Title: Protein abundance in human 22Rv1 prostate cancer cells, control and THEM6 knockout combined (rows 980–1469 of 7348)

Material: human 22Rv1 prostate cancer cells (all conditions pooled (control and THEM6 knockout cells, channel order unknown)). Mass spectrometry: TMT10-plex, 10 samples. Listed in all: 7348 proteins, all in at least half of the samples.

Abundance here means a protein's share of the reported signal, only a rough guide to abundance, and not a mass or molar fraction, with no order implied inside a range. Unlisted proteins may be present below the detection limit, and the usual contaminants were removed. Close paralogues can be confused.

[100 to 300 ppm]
Gene	Description
ABCD3	ATP-binding cassette sub-family D member 3
ABCF1	ATP-binding cassette sub-family F member 1
ABCF3	ATP-binding cassette sub-family F member 3
ACAA1	3-ketoacyl-CoA thiolase, peroxisomal
ACTR3	Actin-related protein 3
ACY1	Aminoacylase-1
ADH5	Alcohol dehydrogenase class-3
ADI1	Acireductone dioxygenase
ADK	Adenosine kinase
ADSS2	Adenylosuccinate synthetase isozyme 2
AFG2A	ATPase family gene 2 protein homolog A
AGL	Glycogen debranching enzyme
AHCYL1	S-adenosylhomocysteine hydrolase-like protein 1
AK1	Adenylate kinase isoenzyme 1
ALDH16A1	Aldehyde dehydrogenase family 16 member A1
ANKHD1	Ankyrin repeat and KH domain-containing protein 1
ANXA11	Annexin A11
AP2B1	AP-2 complex subunit beta
AQR	RNA helicase aquarius
ARF1/ARF3	ADP-ribosylation factor 1
ARF4	ADP-ribosylation factor 4
ARF5	ADP-ribosylation factor 5
ARFGAP2	ADP-ribosylation factor GTPase-activating protein 2
ARFGAP3	ADP-ribosylation factor GTPase-activating protein 3
ARHGEF16	Rho guanine nucleotide exchange factor 16
ARID2	AT-rich interactive domain-containing protein 2
ASMTL	Probable bifunctional dTTP/UTP pyrophosphatase/methyltransferase protein
ASPH	Aspartyl/asparaginyl beta-hydroxylase
ATAD2	ATPase family AAA domain-containing protein 2
ATXN2	Ataxin-2
BAG6	Large proline-rich protein BAG6
BAIAP2L1	BAR/IMD domain-containing adapter protein 2-like 1
BANF1	Barrier-to-autointegration factor
BAZ1A	Bromodomain adjacent to zinc finger domain protein 1A
BAZ2A	Bromodomain adjacent to zinc finger domain protein 2A
BCAM	Basal cell adhesion molecule
BCAT2	Branched-chain-amino-acid aminotransferase, mitochondrial
BOLA3	BolA-like protein 3
BPNT2	Golgi-resident adenosine 3',5'-bisphosphate 3'-phosphatase
BROX	BRO1 domain-containing protein BROX
BSG	Basigin
BUB3	Mitotic checkpoint protein BUB3
CAB39	Calcium-binding protein 39
CAMK2D	Calcium/calmodulin-dependent protein kinase type II subunit delta
CAPZA2	F-actin-capping protein subunit alpha-2
CASK	Peripheral plasma membrane protein CASK
CBR1	Carbonyl reductase [NADPH] 1
CBX1	Chromobox protein homolog 1
CCDC12	Coiled-coil domain-containing protein 12
CCDC51	Mitochondrial potassium channel
CCDC6	Coiled-coil domain-containing protein 6
CD151	CD151 antigen
CDC42BPA	Serine/threonine-protein kinase MRCK alpha
CDC42BPG	Serine/threonine-protein kinase MRCK gamma
CDK11B/CDK11A	Cyclin-dependent kinase 11B
CDK5RAP3	CDK5 regulatory subunit-associated protein 3
CDYL	Chromodomain Y-like protein
CFAP298	Cilia- and flagella-associated protein 298
CHAMP1	Chromosome alignment-maintaining phosphoprotein 1
CHERP	Calcium homeostasis endoplasmic reticulum protein
CHMP4B	Charged multivesicular body protein 4b
CHMP5	Charged multivesicular body protein 5
CHORDC1	Cysteine and histidine-rich domain-containing protein 1
CIP2A	Protein CIP2A
CLPB	Mitochondrial disaggregase
CLU	Clusterin
CNPY2	Protein canopy homolog 2
COG4	Conserved oligomeric Golgi complex subunit 4
COLEC12	Collectin-12
COLGALT1	Procollagen galactosyltransferase 1
COPS4	COP9 signalosome complex subunit 4
COPS7A	COP9 signalosome complex subunit 7a
COQ5	2-methoxy-6-polyprenyl-1,4-benzoquinol methylase, mitochondrial
CORO1C	Coronin-1C
CORO7	Coronin-7
COX4I1	Cytochrome c oxidase subunit 4 isoform 1, mitochondrial
CPNE1	Copine-1
CPNE3	Copine-3
CPSF1	Cleavage and polyadenylation specificity factor subunit 1
CRAT	Carnitine O-acetyltransferase
CRIP2	Cysteine-rich protein 2
CRKL	Crk-like protein
CSNK2A1/CSNK2A3	Casein kinase II subunit alpha
CSTF3	Cleavage stimulation factor subunit 3
CTNNB1	Catenin beta-1
CTPS1	CTP synthase 1
CUL2	Cullin-2
CUL4B	Cullin-4B
CYB5B	Cytochrome b5 type B
CYB5R1	NADH-cytochrome b5 reductase 1
CYB5R3	NADH-cytochrome b5 reductase 3
DAD1	Dolichyl-diphosphooligosaccharide--protein glycosyltransferase subunit DAD1
DBI	Acyl-CoA-binding protein
DCK	Deoxycytidine kinase
DCXR	L-xylulose reductase
DDI2	Protein DDI1 homolog 2
DDRGK1	DDRGK domain-containing protein 1
DDX20	Probable ATP-dependent RNA helicase DDX20
DDX24	ATP-dependent RNA helicase DDX24
DDX50	ATP-dependent RNA helicase DDX50
DDX6	Probable ATP-dependent RNA helicase DDX6
DENR	Density-regulated protein
DHRS4	Dehydrogenase/reductase SDR family member 4
DHX16	Pre-mRNA-splicing factor ATP-dependent RNA helicase DHX16
DHX29	ATP-dependent RNA helicase DHX29
DIABLO	Diablo IAP-binding mitochondrial protein
DIP2B	Disco-interacting protein 2 homolog B
DIS3	Exosome complex exonuclease RRP44
DNAJC1	DnaJ homolog subfamily C member 1
DNAJC2	DnaJ homolog subfamily C member 2
DTYMK	Thymidylate kinase
DYNC2H1	Cytoplasmic dynein 2 heavy chain 1
ECPAS	Proteasome adapter and scaffold protein ECM29
EDC4	Enhancer of mRNA-decapping protein 4
EFHD2	EF-hand domain-containing protein D2
EIF2B1	Translation initiation factor eIF2B subunit alpha
EIF3F	Eukaryotic translation initiation factor 3 subunit F
EIF5	Eukaryotic translation initiation factor 5
ELOA	Elongin-A
EMD	Emerin
ENOPH1	Enolase-phosphatase E1
EPM2AIP1	EPM2A-interacting protein 1
EPS15	Epidermal growth factor receptor substrate 15
ERGIC1	Endoplasmic reticulum-Golgi intermediate compartment protein 1
ERH	Enhancer of rudimentary homolog
ERLIN1	Erlin-1
ESD	S-formylglutathione hydrolase
EXOC1	Exocyst complex component 1
EXOC7	Exocyst complex component 7
EXOC8	Exocyst complex component 8
EXOSC10	Exosome complex component 10
FAM3C	Protein FAM3C
FANCI	Fanconi anemia group I protein
FIS1	Mitochondrial fission 1 protein
FKBP15	FK506-binding protein 15
FKBP2	Peptidyl-prolyl cis-trans isomerase FKBP2
FLAD1	FAD synthase
GADD45GIP1	Large ribosomal subunit protein mL64
GALK1	Galactokinase
GAPVD1	GTPase-activating protein and VPS9 domain-containing protein 1
GAR1	H/ACA ribonucleoprotein complex subunit 1
GATAD2B	Transcriptional repressor p66-beta
GBF1	Golgi-specific brefeldin A-resistance guanine nucleotide exchange factor 1
GFUS	GDP-L-fucose synthase
GIPC1	PDZ domain-containing protein GIPC1
GLG1	Golgi apparatus protein 1
GLO1	Lactoylglutathione lyase
GLOD4	Glyoxalase domain-containing protein 4
GNL2	Nucleolar GTP-binding protein 2
GNL3	Guanine nucleotide-binding protein-like 3
GNS	N-acetylglucosamine-6-sulfatase
GOLGA5	Golgin subfamily A member 5
GOLM1	Golgi membrane protein 1
GOPC	Golgi-associated PDZ and coiled-coil motif-containing protein
GOT2	Aspartate aminotransferase, mitochondrial
GPD2	Glycerol-3-phosphate dehydrogenase, mitochondrial
GPHN	Gephyrin
GPKOW	G-patch domain and KOW motifs-containing protein
GRHL2	Grainyhead-like protein 2 homolog
GRK2	Beta-adrenergic receptor kinase 1
GTPBP1	GTP-binding protein 1
GUK1	Guanylate kinase
H2AX	Histone H2AX
HACD2	Very-long-chain (3R)-3-hydroxyacyl-CoA dehydratase 2
HACD3	Very-long-chain (3R)-3-hydroxyacyl-CoA dehydratase 3
HAX1	HCLS1-associated protein X-1
HBS1L	HBS1-like protein
HEATR3	HEAT repeat-containing protein 3
HEBP1	Heme-binding protein 1
HELLS	Lymphoid-specific helicase
HEXIM1	Protein HEXIM1
HIBCH	3-hydroxyisobutyryl-CoA hydrolase, mitochondrial
HID1	Protein HID1
HIP1R	Huntingtin-interacting protein 1-related protein
HM13	Signal peptide peptidase
HMGCS1	Hydroxymethylglutaryl-CoA synthase, cytoplasmic
HNRNPA3	Heterogeneous nuclear ribonucleoprotein A3
HNRNPH1	Heterogeneous nuclear ribonucleoprotein H
HNRNPU	Heterogeneous nuclear ribonucleoprotein U
HSPB6	Heat shock protein beta-6
HTATSF1	17S U2 SnRNP complex component HTATSF1
HTT	Huntingtin
HYPK	Huntingtin-interacting protein K
IDE	Insulin-degrading enzyme
IDI1	Isopentenyl-diphosphate Delta-isomerase 1
IGFBP2	Insulin-like growth factor-binding protein 2
IGSF8	Immunoglobulin superfamily member 8
INPPL1	Phosphatidylinositol 3,4,5-trisphosphate 5-phosphatase 2
IQGAP3	Ras GTPase-activating-like protein IQGAP3
ISG15	Ubiquitin-like protein ISG15
ISOC1	Isochorismatase domain-containing protein 1
ISYNA1	Inositol-3-phosphate synthase 1
ITGAV	Integrin alpha-V
KDM1A	Lysine-specific histone demethylase 1A
KIF11	Kinesin-like protein KIF11
KIF1A	Kinesin-like protein KIF1A
KIFBP	KIF-binding protein
KLC1	Kinesin light chain 1
KPNA2	Importin subunit alpha-1
LARP4	La-related protein 4
LARP7	La-related protein 7
LARS2	Leucine--tRNA ligase, mitochondrial
LEMD3	Inner nuclear membrane protein Man1
LIMCH1	LIM and calponin homology domains-containing protein 1
LMAN1	Protein ERGIC-53
LMAN2	Vesicular integral-membrane protein VIP36
LMO7	LIM domain only protein 7
LRPAP1	Alpha-2-macroglobulin receptor-associated protein
LSG1	Large subunit GTPase 1 homolog
LSM14A	Protein LSM14 homolog A
LSM2	U6 snRNA-associated Sm-like protein LSm2
LYAR	Cell growth-regulating nucleolar protein
MACROH2A2	Core histone macro-H2A.2
MAD2L1	Mitotic spindle assembly checkpoint protein MAD2A
MAGEA4	Melanoma-associated antigen 4
MAGT1	Dolichyl-diphosphooligosaccharide--protein glycosyltransferase subunit MAGT1
MAP1S	Microtubule-associated protein 1S
MAP2K1	Dual specificity mitogen-activated protein kinase kinase 1
MAP2K2	Dual specificity mitogen-activated protein kinase kinase 2
MBOAT7	Membrane-bound acylglycerophosphatidylinositol O-acyltransferase MBOAT7
MESD	LRP chaperone MESD
MFAP1	Microfibrillar-associated protein 1
MGST1	Microsomal glutathione S-transferase 1
MICOS13	MICOS complex subunit MIC13
MIPEP	Mitochondrial intermediate peptidase
MMTAG2	Multiple myeloma tumor-associated protein 2
MON2	Protein MON2 homolog
MPHOSPH8	M-phase phosphoprotein 8
MPRIP	Myosin phosphatase Rho-interacting protein
MRPL11	Large ribosomal subunit protein uL11m
MRPL24	Large ribosomal subunit protein uL24m
MRPL3	Large ribosomal subunit protein uL3m
MRPL38	Large ribosomal subunit protein mL38
MRPL39	Large ribosomal subunit protein mL39
MRPL9	Large ribosomal subunit protein bL9m
MRPS10	Small ribosomal subunit protein uS10m
MRPS31	Small ribosomal subunit protein mS31
MRPS9	Small ribosomal subunit protein uS9m
MRTO4	mRNA turnover protein 4 homolog
MTCL2	Microtubule cross-linking factor 2
MTOR	Serine/threonine-protein kinase mTOR
MTPN	Myotrophin
MYEF2	Myelin expression factor 2
NAA50	N-alpha-acetyltransferase 50
NANS	N-acetylneuraminate-9-phosphate synthase
NAXE	NAD(P)H-hydrate epimerase
NBEAL2	Neurobeachin-like protein 2
NCLN	BOS complex subunit NCLN
NCOR2	Nuclear receptor corepressor 2
NCSTN	Nicastrin
NDC80	Kinetochore protein NDC80 homolog
NDRG3	Protein NDRG3
NDUFA6	NADH dehydrogenase [ubiquinone] 1 alpha subcomplex subunit 6
NDUFAB1	Acyl carrier protein, mitochondrial
NDUFC2/NDUFC2-KCTD14	NADH dehydrogenase [ubiquinone] 1 subunit C2
NDUFS1	NADH-ubiquinone oxidoreductase 75 kDa subunit, mitochondrial
NDUFS2	NADH dehydrogenase [ubiquinone] iron-sulfur protein 2, mitochondrial
NDUFS3	NADH dehydrogenase [ubiquinone] iron-sulfur protein 3, mitochondrial
NDUFS4	NADH dehydrogenase [ubiquinone] iron-sulfur protein 4, mitochondrial
NDUFV2	NADH dehydrogenase [ubiquinone] flavoprotein 2, mitochondrial
NDUFV3	NADH dehydrogenase [ubiquinone] flavoprotein 3, mitochondrial
NEDD8	Ubiquitin-like protein NEDD8
NEMF	Ribosome quality control complex subunit NEMF
NENF	Neudesin
NGLY1	Peptide-N(4)-(N-acetyl-beta-glucosaminyl)asparagine amidase
NIBAN2	Protein Niban 2
NIT2	Omega-amidase NIT2
NKRF	NF-kappa-B-repressing factor
NLN	Neurolysin, mitochondrial
NME3	Nucleoside diphosphate kinase 3
NOB1	RNA-binding protein NOB1
NOC3L	Nucleolar complex protein 3 homolog
NOL6	Nucleolar protein 6
NOM1	Nucleolar MIF4G domain-containing protein 1
NOP14	Nucleolar protein 14
NPLOC4	Nuclear protein localization protein 4 homolog
NQO2	Ribosyldihydronicotinamide dehydrogenase [quinone]
NSFL1C	NSFL1 cofactor p47
NT5DC1	5'-nucleotidase domain-containing protein 1
NT5DC2	5'-nucleotidase domain-containing protein 2
NUP107	Nuclear pore complex protein Nup107
NUP50	Nuclear pore complex protein Nup50
NUP85	Nuclear pore complex protein Nup85
NUP88	Nuclear pore complex protein Nup88
NUTF2	Nuclear transport factor 2
NXF1	Nuclear RNA export factor 1
OAT	Ornithine aminotransferase, mitochondrial
OPA1	Dynamin-like GTPase OPA1, mitochondrial
P4HA1	Prolyl 4-hydroxylase subunit alpha-1
PAK2	Serine/threonine-protein kinase PAK 2
PALS2	Protein PALS2
PAPOLA	Poly(A) polymerase alpha
PARN	Poly(A)-specific ribonuclease PARN
PCBP1	Poly(rC)-binding protein 1
PCM1	Pericentriolar material 1 protein
PDE12	2',5'-phosphodiesterase 12
PEPD	Xaa-Pro dipeptidase
PFKL	ATP-dependent 6-phosphofructokinase, liver type
PGAM1	Phosphoglycerate mutase 1
PGM1	Phosphoglucomutase-1
PGM3	Phosphoacetylglucosamine mutase
PGRMC1	Membrane-associated progesterone receptor component 1
PGRMC2	Membrane-associated progesterone receptor component 2
PIN1	Peptidyl-prolyl cis-trans isomerase NIMA-interacting 1
PIP4K2C	Phosphatidylinositol 5-phosphate 4-kinase type-2 gamma
PITPNB	Phosphatidylinositol transfer protein beta isoform
PLCB3	1-phosphatidylinositol 4,5-bisphosphate phosphodiesterase beta-3
PLD6	Mitochondrial cardiolipin hydrolase
PLEKHA6	Pleckstrin homology domain-containing family A member 6
PLS3	Plastin-3
PLXNB2	Plexin-B2
PMVK	Phosphomevalonate kinase
POLDIP2	Polymerase delta-interacting protein 2
POLR1A	DNA-directed RNA polymerase I subunit RPA1
PPFIA1	Liprin-alpha-1
PPFIA3	Liprin-alpha-3
PPM1A	Protein phosphatase 1A
PPP1R10	Serine/threonine-protein phosphatase 1 regulatory subunit 10
PPP1R2/PPP1R2B	Protein phosphatase inhibitor 2
PPP6C	Serine/threonine-protein phosphatase 6 catalytic subunit
PREP	Prolyl endopeptidase
PRKAR2A	cAMP-dependent protein kinase type II-alpha regulatory subunit
PRP4K	Serine/threonine-protein kinase PRP4 homolog
PRPF4	U4/U6 small nuclear ribonucleoprotein Prp4
PRRC1	Protein PRRC1
PSMA6	Proteasome subunit alpha type-6
PSMB6	Proteasome subunit beta type-6
PSMD3	26S proteasome non-ATPase regulatory subunit 3
PSMD7	26S proteasome non-ATPase regulatory subunit 7
PSMD8	26S proteasome non-ATPase regulatory subunit 8
PTGR1	Prostaglandin reductase 1
PTPN23	Tyrosine-protein phosphatase non-receptor type 23
PUM3	Pumilio homolog 3
PURB	Transcriptional regulator protein Pur-beta
PUS1	Pseudouridylate synthase 1 homolog
PWP2	Periodic tryptophan protein 2 homolog
QSOX2	Sulfhydryl oxidase 2
RAB1A	Ras-related protein Rab-1A
RAB35	Ras-related protein Rab-35
RAB3GAP2	Rab3 GTPase-activating protein non-catalytic subunit
RABGAP1	Rab GTPase-activating protein 1
RABGGTA	Geranylgeranyl transferase type-2 subunit alpha
RACGAP1	Rac GTPase-activating protein 1
RAD23A	UV excision repair protein RAD23 homolog A
RALA	Ras-related protein Ral-A
RAP1GDS1	Rap1 GTPase-GDP dissociation stimulator 1
RB1	Retinoblastoma-associated protein
RBBP6	E3 ubiquitin-protein ligase RBBP6
RBM12	RNA-binding protein 12
RBM14	RNA-binding protein 14
RBM15	RNA-binding protein 15
RBM17	Splicing factor 45
RBM26	RNA-binding protein 26
RBM34	RNA-binding protein 34
RBM47	RNA-binding protein 47
RBM6	RNA-binding protein 6
RBM8A	RNA-binding protein 8A
RCC1	Regulator of chromosome condensation
RCL1	RNA 3'-terminal phosphate cyclase-like protein
RCN2	Reticulocalbin-2
REPS1	RalBP1-associated Eps domain-containing protein 1
RFC1	Replication factor C subunit 1
RIF1	Telomere-associated protein RIF1
RNMT	mRNA cap guanine-N(7) methyltransferase
RO60	RNA-binding protein RO60
RPL29	Large ribosomal subunit protein eL29
RPL30	Large ribosomal subunit protein eL30
RPL38	Large ribosomal subunit protein eL38
RPRD1A	Regulation of nuclear pre-mRNA domain-containing protein 1A
RPRD2	Regulation of nuclear pre-mRNA domain-containing protein 2
RPS14	Small ribosomal subunit protein uS11
RPS15A	Small ribosomal subunit protein uS8
RPS20	Small ribosomal subunit protein uS10
RPS23	Small ribosomal subunit protein uS12
RPS29	Small ribosomal subunit protein uS14
RRM2	Ribonucleoside-diphosphate reductase subunit M2
RRM2B	Ribonucleoside-diphosphate reductase subunit M2 B
RRP1	Ribosomal RNA processing protein 1 homolog A
RRP1B	Ribosomal RNA processing protein 1 homolog B
RTCB	RNA-splicing ligase RtcB homolog
S100A11	Protein S100-A11
SAFB2	Scaffold attachment factor B2
SAR1A	Small COPII coat GTPase SAR1A
SCCPDH	Saccharopine dehydrogenase-like oxidoreductase
SCYL1	N-terminal kinase-like protein
SEC11A	Signal peptidase complex catalytic subunit SEC11A
SEC61B	Protein transport protein Sec61 subunit beta
SELENBP1	Methanethiol oxidase
SEPTIN8	Septin-8
SERF2	Small EDRK-rich factor 2
SERPINB1	Leukocyte elastase inhibitor
SERPINH1	Serpin H1
SFXN1	Sideroflexin-1
SIGMAR1	Sigma non-opioid intracellular receptor 1
SKP1	S-phase kinase-associated protein 1
SLC25A22	Mitochondrial glutamate carrier 1
SLC27A3	Long-chain fatty acid transport protein 3
SLC4A2	Anion exchange protein 2
SLC7A5	Large neutral amino acids transporter small subunit 1
SMARCA4	SWI/SNF-related matrix-associated actin-dependent regulator of chromatin subfamily A member 4
SMARCC1	SWI/SNF complex subunit SMARCC1
SNRPD1	Small nuclear ribonucleoprotein Sm D1
SNRPD2	Small nuclear ribonucleoprotein Sm D2
SNRPG/SNRPGP15	Small nuclear ribonucleoprotein G
SNU13	NHP2-like protein 1
SNX2	Sorting nexin-2
SNX9	Sorting nexin-9
SPEN	Msx2-interacting protein
SPTBN2	Spectrin beta chain, non-erythrocytic 2
SRP19	Signal recognition particle 19 kDa protein
SRPRA	Signal recognition particle receptor subunit alpha
STOML2	Stomatin-like protein 2, mitochondrial
STRBP	Spermatid perinuclear RNA-binding protein
STT3B	Dolichyl-diphosphooligosaccharide--protein glycosyltransferase subunit STT3B
STUB1	E3 ubiquitin-protein ligase CHIP
SUGT1	Protein SGT1 homolog
SUMO2	Small ubiquitin-related modifier 2
SUPT6H	Transcription elongation factor SPT6
SYAP1	Synapse-associated protein 1
TACC3	Transforming acidic coiled-coil-containing protein 3
TAF15	TATA-binding protein-associated factor 2N
TARDBP	TAR DNA-binding protein 43
TARS2	Threonine--tRNA ligase, mitochondrial
TBC1D15	TBC1 domain family member 15
TBCD	Tubulin-specific chaperone D
TBCE	Tubulin-specific chaperone E
TBL3	Transducin beta-like protein 3
TCEA1	Transcription elongation factor A protein 1
TCEAL3/TCEAL6/TCEAL5	Transcription elongation factor A protein-like 3
TFAM	Transcription factor A, mitochondrial
THOC5	THO complex subunit 5
THUMPD1	THUMP domain-containing protein 1
TIPRL	TIP41-like protein
TM9SF3	Transmembrane 9 superfamily member 3
TMA16	Translation machinery-associated protein 16
TMED4	Transmembrane emp24 domain-containing protein 4
TMED5	Transmembrane emp24 domain-containing protein 5
TMED9	Transmembrane emp24 domain-containing protein 9
TMEM33	Transmembrane protein 33
TMEM87A	Transmembrane protein 87A
TMF1	TATA element modulatory factor
TMOD3	Tropomodulin-3
TMPO	Lamina-associated polypeptide 2, isoform alpha
TNPO1	Transportin-1
TOMM34	Mitochondrial import receptor subunit TOM34
TPD52	Tumor protein D52
TPD52L2	Tumor protein D54
TPX2	Targeting protein for Xklp2
TRA2A	Transformer-2 protein homolog alpha
TRIR	Telomerase RNA component interacting RNase
TRRAP	Transformation/transcription domain-associated protein
TRUB1	Pseudouridylate synthase TRUB1
TSPO	Translocator protein
TXLNA	Alpha-taxilin
TXNDC12	Thioredoxin domain-containing protein 12
UBE2H	Ubiquitin-conjugating enzyme E2 H
UBE2K	Ubiquitin-conjugating enzyme E2 K
UBE2O	(E3-independent) E2 ubiquitin-conjugating enzyme
UBE2V1	Ubiquitin-conjugating enzyme E2 variant 1
UBE3A	Ubiquitin-protein ligase E3A
UBXN1	UBX domain-containing protein 1
UCHL5	Ubiquitin carboxyl-terminal hydrolase isozyme L5
UFC1	Ubiquitin-fold modifier-conjugating enzyme 1
UFD1	Ubiquitin recognition factor in ER-associated degradation protein 1
UFM1	Ubiquitin-fold modifier 1
USP15	Ubiquitin carboxyl-terminal hydrolase 15
UTP6	U3 small nucleolar RNA-associated protein 6 homolog
VAPB	Vesicle-associated membrane protein-associated protein B/C
VIL1	Villin-1
VIRMA	Protein virilizer homolog
VPS13C	Intermembrane lipid transfer protein VPS13C
VPS29	Vacuolar protein sorting-associated protein 29
VPS4B	Vacuolar protein sorting-associated protein 4B
VRK1	Serine/threonine-protein kinase VRK1
VWA8	von Willebrand factor A domain-containing protein 8
WDHD1	WD repeat and HMG-box DNA-binding protein 1
WDR75	WD repeat-containing protein 75
WNK1	Serine/threonine-protein kinase WNK1
WRNIP1	ATPase WRNIP1
XRCC1	DNA repair protein XRCC1
XRN1	5'-3' exoribonuclease 1
YKT6	Synaptobrevin homolog YKT6
YME1L1	ATP-dependent zinc metalloprotease YME1L1
YTHDF2	YTH domain-containing family protein 2
YY1	Transcriptional repressor protein YY1
ZBTB10	Zinc finger and BTB domain-containing protein 10
ZFR	Zinc finger RNA-binding protein
ZNF217	Zinc finger protein 217
ZRANB2	Zinc finger Ran-binding domain-containing protein 2
ZW10	Centromere/kinetochore protein zw10 homolog